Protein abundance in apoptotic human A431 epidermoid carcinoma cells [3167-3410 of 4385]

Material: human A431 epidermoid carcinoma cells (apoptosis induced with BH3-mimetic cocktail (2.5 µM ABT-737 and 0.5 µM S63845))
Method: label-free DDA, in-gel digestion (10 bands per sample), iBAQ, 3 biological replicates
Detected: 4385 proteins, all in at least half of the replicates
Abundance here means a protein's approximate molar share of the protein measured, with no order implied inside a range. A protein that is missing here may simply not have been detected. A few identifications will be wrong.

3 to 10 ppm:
gene	name
AAK1	AP2-associated protein kinase 1
ABHD17A/ABHD17C	Alpha/beta hydrolase domain-containing protein 17A
ACAD10	Acyl-CoA dehydrogenase family member 10
ACAD8	Isobutyryl-CoA dehydrogenase, mitochondrial
ACADS	Short-chain specific acyl-CoA dehydrogenase, mitochondrial
ACBD5	Acyl-CoA-binding domain-containing protein 5
ACOT11	Acyl-coenzyme A thioesterase 11
ACP2	Lysosomal acid phosphatase
ACSF2	Medium-chain acyl-CoA ligase ACSF2, mitochondrial
ACSL4	Long-chain-fatty-acid--CoA ligase 4
AGO1	Protein argonaute-1
AIFM2	Ferroptosis suppressor protein 1
AK6	Adenylate kinase isoenzyme 6
ALAD	Delta-aminolevulinic acid dehydratase
ALDH6A1	Methylmalonate-semialdehyde/malonate-semialdehyde dehydrogenase [acylating], mitochondrial
ANAPC7	Anaphase-promoting complex subunit 7
ARFRP1	ADP-ribosylation factor-related protein 1
ARSA	Arylsulfatase A
ASCC3	Activating signal cointegrator 1 complex subunit 3
ASMTL	Probable bifunctional dTTP/UTP pyrophosphatase/methyltransferase protein
ATG7	Ubiquitin-like modifier-activating enzyme ATG7
ATPAF2	ATP synthase mitochondrial F1 complex assembly factor 2
AZGP1	Zinc-alpha-2-glycoprotein
B4GALT1	Beta-1,4-galactosyltransferase 1
BCKDHB	2-oxoisovalerate dehydrogenase subunit beta, mitochondrial
BCL2L12	Bcl-2-like protein 12
BCL2L2	Bcl-2-like protein 2
BLM	RecQ-like DNA helicase BLM
BPGM	Bisphosphoglycerate mutase
BRCC3	Lys-63-specific deubiquitinase BRCC36
C11orf54	Ester hydrolase C11orf54
C15orf40	UPF0235 protein C15orf40
C17orf75	Protein Njmu-R1
CASP1	Caspase-1
CCNYL1	Cyclin-Y-like protein 1
CDC20	Cell division cycle protein 20 homolog
CDC27	Cell division cycle protein 27 homolog
CDC40	Pre-mRNA-processing factor 17
CDYL	Chromodomain Y-like protein
CEBPB	CCAAT/enhancer-binding protein beta
CES2	Cocaine esterase
CFDP1	Craniofacial development protein 1
CHERP	Calcium homeostasis endoplasmic reticulum protein
CKB	Creatine kinase B-type
CLPB	Mitochondrial disaggregase
CNOT2	CCR4-NOT transcription complex subunit 2
CNOT3	CCR4-NOT transcription complex subunit 3
COG6	Conserved oligomeric Golgi complex subunit 6
COMMD10	COMM domain-containing protein 10
COQ6	Ubiquinone biosynthesis monooxygenase COQ6, mitochondrial
CRADD	Death domain-containing protein CRADD
CRLF3	Cytokine receptor-like factor 3
CRTAP	Cartilage-associated protein
CRYZL1	Quinone oxidoreductase-like protein 1
CWC22	Pre-mRNA-splicing factor CWC22 homolog
CYP51A1	Lanosterol 14-alpha demethylase
CYRIA	CYFIP-related Rac1 interactor A
DBN1	Drebrin
DDX50	ATP-dependent RNA helicase DDX50
DDX56	Probable ATP-dependent RNA helicase DDX56
DDX59	Probable ATP-dependent RNA helicase DDX59
DHFR	Dihydrofolate reductase
DHX38	Pre-mRNA-splicing factor ATP-dependent RNA helicase PRP16
DMAC2L	ATP synthase subunit s, mitochondrial
DYM	Dymeclin
EFL1	Elongation factor-like GTPase 1
EFNB1	Ephrin-B1
EIPR1	EARP and GARP complex-interacting protein 1
EPHA2	Ephrin type-A receptor 2
ETFDH	Electron transfer flavoprotein-ubiquinone oxidoreductase, mitochondrial
EXOC8	Exocyst complex component 8
FAHD2A/FAHD2B	Oxaloacetate tautomerase FAHD2A, mitochondrial
FAM114A1	Protein NOXP20
FAM98A	Protein FAM98A
FANCI	Fanconi anemia group I protein
FBXO22	F-box only protein 22
FDX1	Adrenodoxin, mitochondrial
FN1	Fibronectin
GEMIN5	Gem-associated protein 5
GEMIN8	Gem-associated protein 8
GHDC	GH3 domain-containing protein
GLG1	Golgi apparatus protein 1
GLTP	Glycolipid transfer protein
GOLGA3	Golgin subfamily A member 3
GPX8	Probable glutathione peroxidase 8
GRK2	Beta-adrenergic receptor kinase 1
GSDMA	Gasdermin-A
GSDMB	Gasdermin-B
GSK3A	Glycogen synthase kinase-3 alpha
GTF2F1	General transcription factor IIF subunit 1
GTF2H2C/GTF2H2	General transcription factor IIH subunit 2-like protein
H6PD	GDH/6PGL endoplasmic bifunctional protein
HDAC2	Histone deacetylase 2
HDDC2	5'-deoxynucleotidase HDDC2
HGFAC	Hepatocyte growth factor activator serine protease
HMCES	Abasic site processing protein HMCES
HMOX1	Heme oxygenase 1
HSPA13	Heat shock 70 kDa protein 13
INPP4B	Inositol polyphosphate 4-phosphatase type II
INTS11	Integrator complex subunit 11
IPO8	Importin-8
JMJD6	Bifunctional arginine demethylase and lysyl-hydroxylase JMJD6
JUNB	Transcription factor JunB
KIF11	Kinesin-like protein KIF11
KRT19	Keratin, type I cytoskeletal 19
KYNU	Kynureninase
LARP1	La-related protein 1
LCN1/LCN1P1	Lipocalin-1
LDAF1	Lipid droplet assembly factor 1
LLGL2	LLGL scribble cell polarity complex component 2
LRATD2	Protein LRATD2
LRRC41	Leucine-rich repeat-containing protein 41
LYZ	Lysozyme C
MAN1A2	Mannosyl-oligosaccharide 1,2-alpha-mannosidase IB
MAP7D1	MAP7 domain-containing protein 1
MARS2	Methionine--tRNA ligase, mitochondrial
MBOAT2	Membrane-bound glycerophospholipid O-acyltransferase 2
MED10	Mediator of RNA polymerase II transcription subunit 10
MELTF	Melanotransferrin
METTL14	N(6)-adenosine-methyltransferase non-catalytic subunit METTL14
MORC3	MORC family CW-type zinc finger protein 3
MPHOSPH6	M-phase phosphoprotein 6
MTIF2	Translation initiation factor IF-2, mitochondrial
MVK	Mevalonate kinase
NCDN	Neurochondrin
NDUFAF7	Protein arginine methyltransferase NDUFAF7, mitochondrial
NDUFS4	NADH dehydrogenase [ubiquinone] iron-sulfur protein 4, mitochondrial
NEK9	Serine/threonine-protein kinase Nek9
NFU1	NFU1 iron-sulfur cluster scaffold homolog, mitochondrial
NME6	Nucleoside diphosphate kinase 6
NOC3L	Nucleolar complex protein 3 homolog
NPTN	Neuroplastin
NSUN4	5-cytosine rRNA methyltransferase NSUN4
NUCB2	Nucleobindin-2
NUP188	Nucleoporin NUP188
NUP98	Nuclear pore complex protein Nup98-Nup96
OARD1	ADP-ribose glycohydrolase OARD1
OSBPL8	Oxysterol-binding protein-related protein 8
OTULIN	Ubiquitin thioesterase otulin
P3H1	Prolyl 3-hydroxylase 1
PAAF1	Proteasomal ATPase-associated factor 1
PAK1IP1	p21-activated protein kinase-interacting protein 1
PALS2	Protein PALS2
PCIF1	mRNA (2'-O-methyladenosine-N(6)-)-methyltransferase
PDP1	[Pyruvate dehydrogenase [acetyl-transferring]]-phosphatase 1, mitochondrial
PDRG1	p53 and DNA damage-regulated protein 1
PKN2	Serine/threonine-protein kinase N2
PLBD2	Putative phospholipase B-like 2
PLCD1	1-phosphatidylinositol 4,5-bisphosphate phosphodiesterase delta-1
PLCD3	1-phosphatidylinositol 4,5-bisphosphate phosphodiesterase delta-3
PNN	Pinin
POLE4	DNA polymerase epsilon subunit 4
POLR3F	DNA-directed RNA polymerase III subunit RPC6
PPIL4	Peptidyl-prolyl cis-trans isomerase-like 4
PPM1B	Protein phosphatase 1B
PPP2CB	Serine/threonine-protein phosphatase 2A catalytic subunit beta isoform
PRIM2	DNA primase large subunit
PRKAG1	5'-AMP-activated protein kinase subunit gamma-1
PSTPIP2	Proline-serine-threonine phosphatase-interacting protein 2
PTGR2	Prostaglandin reductase 2
PTPN2	Tyrosine-protein phosphatase non-receptor type 2
PTPRF	Receptor-type tyrosine-protein phosphatase F
PWP1	Periodic tryptophan protein 1 homolog
PWP2	Periodic tryptophan protein 2 homolog
PYM1	Partner of Y14 and mago
RAB11A	Ras-related protein Rab-11A
RAB11FIP1	Rab11 family-interacting protein 1
RAB12	Ras-related protein Rab-12
RAB23	Ras-related protein Rab-23
RAB3GAP1	Rab3 GTPase-activating protein catalytic subunit
RBMS1	RNA-binding motif, single-stranded-interacting protein 1
RCOR1	REST corepressor 1
ROCK2	Rho-associated protein kinase 2
RP2	Protein XRP2
RRAS	Ras-related protein R-Ras
RTN3	Reticulon-3
RUSF1	RUS family member 1
SAAL1	Protein SAAL1
SCRN2	Secernin-2
SEH1L	Nucleoporin SEH1
SELENOM	Selenoprotein M
SERINC1	Serine incorporator 1
SFXN2	Sideroflexin-2
SH2D4A	SH2 domain-containing protein 4A
SHOC2	Leucine-rich repeat protein SHOC-2
SKAP2	Src kinase-associated phosphoprotein 2
SLC20A2	Sodium-dependent phosphate transporter 2
SLC49A4	Solute carrier family 49 member 4
SMAD4	Mothers against decapentaplegic homolog 4
SMARCC1	SWI/SNF complex subunit SMARCC1
SMYD3	Histone-lysine N-methyltransferase SMYD3
SNCA	Alpha-synuclein
SNRNP27	U4/U6.U5 small nuclear ribonucleoprotein 27 kDa protein
SNW1	SNW domain-containing protein 1
SPC24	Kinetochore protein Spc24
SPG21	Maspardin
SPIN1	Spindlin-1
SRPK1	SRSF protein kinase 1
STAG1	Cohesin subunit SA-1
STRN3	Striatin-3
SUN1	SUN domain-containing protein 1
SYNGR1	Synaptogyrin-1
TAMM41	Phosphatidate cytidylyltransferase, mitochondrial
TAOK3	Serine/threonine-protein kinase TAO3
TAPBPL	Tapasin-related protein
TBC1D22A	TBC1 domain family member 22A
TGFBI	Transforming growth factor-beta-induced protein ig-h3
THNSL1	Threonine synthase-like 1
THOC5	THO complex subunit 5
TIGAR	Fructose-2,6-bisphosphatase TIGAR
TIMP3	Metalloproteinase inhibitor 3
TJP1	Tight junction protein 1
TMEM222	Transmembrane protein 222
TMEM87A	Transmembrane protein 87A
TOE1	Target of EGR1 protein 1
TP53I11	Tumor protein p53-inducible protein 11
TPRG1L	Tumor protein p63-regulated gene 1-like protein
TRA2A	Transformer-2 protein homolog alpha
TRAF2	TNF receptor-associated factor 2
TRAPPC2L	Trafficking protein particle complex subunit 2-like protein
TRAPPC5	Trafficking protein particle complex subunit 5
TRIM21	E3 ubiquitin-protein ligase TRIM21
TRIM33	E3 ubiquitin-protein ligase TRIM33
TRPM4	Transient receptor potential cation channel subfamily M member 4
TUBB4A	Tubulin beta-4A chain
UBE2O	(E3-independent) E2 ubiquitin-conjugating enzyme
UBE4B	Ubiquitin conjugation factor E4 B
UBR2	E3 ubiquitin-protein ligase UBR2
UBTF	Nucleolar transcription factor 1
UNG	Uracil-DNA glycosylase
UPF2	Regulator of nonsense transcripts 2
VMA12	Vacuolar ATPase assembly protein VMA12
VMA22	Vacuolar ATPase assembly protein VMA22
VPS16	Vacuolar protein sorting-associated protein 16 homolog
VPS26B	Vacuolar protein sorting-associated protein 26B
VPS26C	Vacuolar protein sorting-associated protein 26C
VPS35L	VPS35 endosomal protein-sorting factor-like
VPS53	Vacuolar protein sorting-associated protein 53 homolog
VSIR	V-type immunoglobulin domain-containing suppressor of T-cell activation
XRCC4	DNA repair protein XRCC4
ZCCHC8	Zinc finger CCHC domain-containing protein 8
ZDHHC13	Palmitoyltransferase ZDHHC13
ZNF622	Cytoplasmic 60S subunit biogenesis factor ZNF622
ZRANB2	Zinc finger Ran-binding domain-containing protein 2